Sus scrofa XP_020922930.1 (dynein light chain 2, cytoplasmic)

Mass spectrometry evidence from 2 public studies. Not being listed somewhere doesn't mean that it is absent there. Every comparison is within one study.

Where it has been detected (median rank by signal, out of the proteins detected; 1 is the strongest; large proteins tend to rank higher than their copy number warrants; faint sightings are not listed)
heart  rank 620 of 1300 (2 studies, 600 to 640)
skeletal muscle (thigh)  rank 850 of 1700 (1 study)
skeletal muscle (upper arm)  rank 840 of 1600 (1 study)